**Probable pectinesterase/pectinesterase inhibitor 64 (PME64) in Arabidopsis thaliana [Q8L7Q7]**

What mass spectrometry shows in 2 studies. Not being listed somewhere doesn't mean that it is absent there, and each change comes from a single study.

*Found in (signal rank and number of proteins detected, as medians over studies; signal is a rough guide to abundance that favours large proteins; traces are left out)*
- seed: #3100 of 7800 (1 study)

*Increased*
- Cvi-0 vs Col-0, imbibed seeds, monosomal fraction — seeds of Arabidopsis thaliana accession Cvi-0 vs seeds of Arabidopsis thaliana accession Col-0 — 3.6-fold (n=3)

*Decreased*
- imbibed (48 h) vs after-ripened seeds, monosomal fraction — seeds of Arabidopsis thaliana accession Col-0 — 9.9-fold (n=3)
- imbibed (48 h) vs freshly harvested seeds, polysomal fraction — seeds of Arabidopsis thaliana accession Col-0 — 3.3-fold (n=3)
- imbibed (48 h) vs after-ripened seeds, monosomal fraction — seeds of Arabidopsis thaliana accession Cvi-0 — 2.5-fold (n=3)